## 3-phosphoinositide-dependent protein kinase 1 (PDPK1) in Sus scrofa

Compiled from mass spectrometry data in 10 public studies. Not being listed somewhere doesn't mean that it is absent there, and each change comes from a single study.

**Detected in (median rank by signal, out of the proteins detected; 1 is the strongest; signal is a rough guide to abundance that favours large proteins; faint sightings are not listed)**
* airway leukocytes	rank 590 of 2400 (1 study)
* ileum	rank 1200 of 3300 (1 study)
* duodenum	rank 1300 of 3500 (1 study)
* caudate nucleus	rank 1600 of 5100 (1 study)
* jejunum	rank 1400 of 3500 (1 study)
* cerebral cortex	rank 1900 of 4600 (1 study)
* lung	rank 1400 of 2400 (1 study)
* pancreatic ductal organoids	rank 3000 of 8300 (1 study)
* pituitary gland	rank 3000 of 6400 (1 study)
* lung	rank 2700 of 4600 (1 study)
* anterior pituitary cells	rank 3300 of 6400 (1 study)
* endometrium	rank 3600 of 5100 (1 study)
* pancreas	rank 4200 of 6500 (2 studies, 4100 to 4300)